## CTHT_0028720 (Ubiquitin interaction domain-containing protein) in Chaetomium thermophilum

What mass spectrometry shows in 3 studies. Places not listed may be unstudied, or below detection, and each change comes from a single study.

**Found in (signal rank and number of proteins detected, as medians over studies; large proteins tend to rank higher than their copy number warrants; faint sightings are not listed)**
  mycelium: #2200 of 3700 (1 study)
  cultured cells: #2600 of 5000 (1 study)

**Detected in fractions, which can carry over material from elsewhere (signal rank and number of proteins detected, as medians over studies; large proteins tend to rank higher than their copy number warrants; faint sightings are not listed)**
  cultured cells, high-molecular-weight SEC fractions: #660 of 3000 (1 study)